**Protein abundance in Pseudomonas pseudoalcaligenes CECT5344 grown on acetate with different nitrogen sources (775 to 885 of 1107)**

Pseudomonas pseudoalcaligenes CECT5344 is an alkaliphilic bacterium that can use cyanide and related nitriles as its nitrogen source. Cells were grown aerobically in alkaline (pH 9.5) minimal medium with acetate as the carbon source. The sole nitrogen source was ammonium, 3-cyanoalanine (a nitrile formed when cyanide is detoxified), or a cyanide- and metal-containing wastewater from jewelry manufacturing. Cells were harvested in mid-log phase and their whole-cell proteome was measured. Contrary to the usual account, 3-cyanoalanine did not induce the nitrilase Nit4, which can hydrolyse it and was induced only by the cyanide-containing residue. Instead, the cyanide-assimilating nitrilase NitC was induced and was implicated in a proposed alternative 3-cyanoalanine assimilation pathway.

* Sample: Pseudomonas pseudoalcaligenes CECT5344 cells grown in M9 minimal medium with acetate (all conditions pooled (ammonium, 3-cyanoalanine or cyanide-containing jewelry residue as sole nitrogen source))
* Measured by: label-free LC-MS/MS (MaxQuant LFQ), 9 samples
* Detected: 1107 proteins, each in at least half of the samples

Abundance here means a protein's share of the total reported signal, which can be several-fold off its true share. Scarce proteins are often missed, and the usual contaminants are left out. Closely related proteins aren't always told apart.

* BN5_1817 – CHAD domain-containing protein [W6QWM8]: 150 ppm
* fadE – Acyl-coenzyme A dehydrogenase [W6QYI9]: 150 ppm, found in 8 of 9
* BN5_2733 – Putative membrane protein MJ1562 [W6R4L6]: 150 ppm, found in 7 of 9
* astA3 – Arginine N-succinyltransferase, beta subunit [W6R0Z7]: 150 ppm
* nit3 – Nitrilase/cyanide hydratase and apolipoprotein N-acyltransferase [W6QZD7]: 150 ppm, found in 8 of 9
* fmt – Methionyl-tRNA formyltransferase [W6QQ80]: 140 ppm
* BN5_2250 – Porin_4 domain-containing protein [W6R378]: 140 ppm, found in 6 of 9
* pyrR – Uracil phosphoribosyltransferase [W6QSF2]: 140 ppm, found in 7 of 9
* erpA – Iron-sulfur cluster insertion protein ErpA [W6R0R1]: 140 ppm, found in 8 of 9
* chpB – Protein-glutamate methylesterase CheB [W6RAQ9]: 140 ppm, found in 8 of 9
* gshA – Glutamate--cysteine ligase [W6QPM0]: 140 ppm
* prfC – Peptide chain release factor 3 [W6QQV2]: 140 ppm, found in 6 of 9
* pstB – Phosphate import ATP-binding protein PstB [W6RA44]: 140 ppm
* ubiG1 – Ubiquinone biosynthesis O-methyltransferase [W6QUY3]: 140 ppm, found in 7 of 9
* gntR11 – Fatty acid metabolism regulator protein [W6R432]: 140 ppm, found in 8 of 9
* pqqC – Pyrroloquinoline-quinone synthase [W6QY30]: 140 ppm, found in 7 of 9
* arcA – Arginine deiminase [W6R686]: 140 ppm
* cysS – Cysteine--tRNA ligase [W6QTX0]: 140 ppm
* BN5_4063 – PBPb domain-containing protein [W6R0I0]: 140 ppm, found in 8 of 9
* glnD – Bifunctional uridylyltransferase/uridylyl-removing enzyme [W6R4U8]: 140 ppm
* cusR – Probable transcriptional regulator ycf27 [W6RM20]: 140 ppm, found in 5 of 9
* metE – 5-methyltetrahydropteroyltriglutamate--homocysteine methyltransferase [W6QZ36]: 140 ppm, found in 7 of 9
* algR – Two-component response regulator AlgR [W6QPE5]: 140 ppm, found in 8 of 9
* BN5_0888 – OmpA/MotB domain-containing protein [W6QSL9]: 140 ppm
* ureC – Urease subunit alpha [W6QQF7]: 140 ppm, found in 6 of 9
* uvrA – UvrABC system protein A [W6RK98]: 140 ppm
* gmk – Guanylate kinase [W6R8R7]: 140 ppm
* nasF3 – Sulfonate/nitrate/taurine transport system substrate-binding protein [W6QXT1]: 140 ppm, found in 7 of 9
* menG – 4-hydroxy-4-methyl-2-oxoglutarate aldolase [W6QXH9]: 140 ppm, found in 8 of 9
* hisG – ATP phosphoribosyltransferase [W6RJQ4]: 140 ppm
* trmB – tRNA (guanine-N(7)-)-methyltransferase [W6R1C2]: 140 ppm, found in 6 of 9
* BN5_3398 – UPF0246 protein BN5_3398 [W6QYN0]: 140 ppm, found in 8 of 9
* BN5_1374 – Lytic transglycosylase, catalytic [W6QSR2]: 140 ppm
* dapF – Diaminopimelate epimerase [W6QXF0]: 130 ppm
* BN5_3415 – Two-component response regulator PilR [W6QZT1]: 130 ppm
* BN5_1497 – Threonine aldolase, low-specificity [W6R104]: 130 ppm, found in 7 of 9
* BN5_3975 – DUF4426 domain-containing protein [W6R1B8]: 130 ppm
* BN5_0801 – DEAD/DEAH box helicase domain-containing protein [W6QR60]: 130 ppm
* gor – Glutathione reductase [W6QUP3]: 130 ppm
* glcE – Glycolate oxidase FAD binding subunit [W6QS11]: 130 ppm, found in 8 of 9
* BN5_0616 – Alpha-2-macroglobulin [W6QTC3]: 130 ppm, found in 8 of 9
* rubB – Rubredoxin reductase [W6R151]: 130 ppm
* amiC – N-acetylmuramoyl-L-alanine amidase [W6QRK3]: 130 ppm
* aroE – Shikimate dehydrogenase (NADP(+)) [W6R9V8]: 130 ppm
* phaC1 – Poly(3-hydroxyalkanoate) polymerase [W6QSQ8]: 130 ppm
* rffG – dTDP-glucose 4,6-dehydratase [W6RLB7]: 130 ppm
* ahpC3 – Alkyl hydroperoxide reductase C [W6RLE3]: 130 ppm, found in 8 of 9
* mutS – DNA mismatch repair protein MutS [W6RDQ1]: 130 ppm
* rsgA – Small ribosomal subunit biogenesis GTPase RsgA [W6QY89]: 130 ppm
* BN5_3442 – Mechanosensitive ion channel [W6RJJ1]: 130 ppm, found in 6 of 9
* rlmL – Ribosomal RNA large subunit methyltransferase K/L [W6QU57]: 130 ppm
* BN5_4008 – UPF0064 protein yccW [W6R0C3]: 130 ppm, found in 6 of 9
* rlmJ – Ribosomal RNA large subunit methyltransferase J [W6QQ48]: 130 ppm
* PslD – Putative capsule polysaccharide export protein [W6R0Q0]: 130 ppm, found in 8 of 9
* pilT1 – Twitching motility protein [W6QW69]: 130 ppm, found in 7 of 9
* murD – UDP-N-acetylmuramoylalanine--D-glutamate ligase [W6R6K9]: 120 ppm
* waaG – UDP-glucose:(Heptosyl)LPS alpha-1,3-glucosyltransferase [W6RB46]: 120 ppm
* dctD3 – Transcriptional regulatory protein zraR [W6R1G7]: 120 ppm, found in 8 of 9
* BN5_3299 – DUF3375 domain-containing protein [W6RJ79]: 120 ppm, found in 8 of 9
* NIT1 – Nitrilase homolog 1 [W6QUY5]: 120 ppm, found in 6 of 9
* BN5_2724 – Putative beta-barrel assembly-enhancing protease [W6QXU6]: 120 ppm
* hsdS – Putative type I restriction enzyme specificity subunit S [W6QZ19]: 120 ppm
* sohB – Putative protease SohB [W6RFZ1]: 120 ppm, found in 7 of 9
* atpH – ATP synthase subunit delta [W6RM88]: 120 ppm, found in 6 of 9
* BN5_3513 – Nucleotide-binding protein BN5_3513 [W6QYY4]: 120 ppm, found in 5 of 9
* lepA – Elongation factor 4 [W6QYA7]: 120 ppm, found in 8 of 9
* BN5_1537 – Laminin subunit alphmethyl-accepting chemotaxis sensory transducer [W6QUH0]: 120 ppm
* ttgC – Putative efflux pump outer membrane protein ttgC [W6QSE0]: 120 ppm
* coaBC – Coenzyme A biosynthesis bifunctional protein CoaBC [W6R8Q9]: 120 ppm, found in 8 of 9
* oprI – Outer membrane lipoprotein OprI [W6QXK4]: 120 ppm
* ppiA – Peptidyl-prolyl cis-trans isomerase [W6RIL1]: 120 ppm, found in 8 of 9
* BN5_0503 – Histidine kinase [W6QRI6]: 120 ppm
* rnd – Ribonuclease D [W6QUP1]: 120 ppm
* BN5_4025 – GTP-binding protein engA [W6R1G5]: 120 ppm, found in 6 of 9
* ggt – Gamma-glutamyltranspeptidase [W6RKY6]: 120 ppm
* BN5_3476 – Transport-associated [W6R184]: 120 ppm
* rlmB – 23S rRNA (guanosine-2-O-)-methyltransferase RlmB [W6QYB3]: 120 ppm, found in 7 of 9
* moxR1 – ATP-dependent Clp protease ATP-binding subunit clpX [W6QUU0]: 120 ppm, found in 8 of 9
* BN5_2096 – DUF2790 domain-containing protein [W6QXE9]: 120 ppm, found in 6 of 9
* rluB – Pseudouridine synthase [W6RGK3]: 120 ppm, found in 8 of 9
* BN5_1925 – Aliphatic nitrilase [W6RF39]: 120 ppm, found in 8 of 9
* uvrB – UvrABC system protein B [W6REL6]: 120 ppm, found in 6 of 9
* BN5_0895 – Glutathione peroxidase [W6RC90]: 120 ppm, found in 5 of 9
* BN5_1820 – Methyl-accepting chemotaxis protein mcpB [W6R1X9]: 120 ppm
* lolB – Outer-membrane lipoprotein LolB [W6QZN6]: 110 ppm, found in 7 of 9
* astA1 – Arginine N-succinyltransferase, alpha subunit [W6QT28]: 110 ppm, found in 6 of 9
* BN5_2558 – Putative isochorismatase family protein yrdC [W6QYM5]: 110 ppm
* BN5_3931 – Na+/solute symporter [W6R2K7]: 110 ppm, found in 8 of 9
* BN5_1432 – Glycerophosphoryl diester phosphodiesterase, putative [W6R0T3]: 110 ppm, found in 5 of 9
* manC – Mannose-1-phosphate guanylyltransferase [W6R1Q8]: 110 ppm, found in 7 of 9
* BN5_2143 – ATP-grasp domain-containing protein [W6RFQ3]: 110 ppm, found in 8 of 9
* BN5_2256 – Putative two-component response regulator [W6QWF9]: 110 ppm, found in 7 of 9
* mutL – DNA mismatch repair protein MutL [W6QT19]: 110 ppm
* mrcA – DD-transpeptidase [W6QQ21]: 110 ppm, found in 8 of 9
* BN5_2094 – Metal-binding protein [W6R2R0]: 110 ppm, found in 7 of 9
* BN5_1320 – CAIB/BAIF family protein [W6R0H3]: 110 ppm, found in 6 of 9
* BN5_0737 – Peptidase U62, modulator of DNA gyrase [W6QYX9]: 110 ppm
* tolC3 – Alkaline protease secretion protein aprF [W6RL93]: 110 ppm, found in 5 of 9
* mtaD – 5-methylthioadenosine/S-adenosylhomocysteine deaminase [W6QWB1]: 110 ppm
* mrcB – Penicillin-binding protein 1B [W6QUC4]: 110 ppm
* BN5_2308 – Putative aminotransferase [W6RG78]: 110 ppm, found in 8 of 9
* dnaB – Replicative DNA helicase [W6QYC0]: 110 ppm, found in 8 of 9
* epd – D-erythrose 4-phosphate dehydrogenase [W6RAS8]: 110 ppm, found in 8 of 9
* msbA – ATP-dependent lipid A-core flippase [W6QRG3]: 110 ppm
* BN5_0952 – Aminotransferase [W6RCD9]: 110 ppm, found in 7 of 9
* glnA1 – L-glutamine synthetase [W6QPK5]: 110 ppm, found in 8 of 9
* BN5_2849 – DUF4340 domain-containing protein [W6RHW6]: 110 ppm, found in 8 of 9
* BN5_0836 – Short chain dehydrogenase [W6QR96]: 110 ppm, found in 8 of 9
* metN – Methionine import ATP-binding protein MetN [W6R3V7]: 110 ppm
* nudE – ADP-ribose diphosphatase NudE [W6QSE8]: 110 ppm
* aer1 – Aerotaxis receptor [W6QYL0]: 110 ppm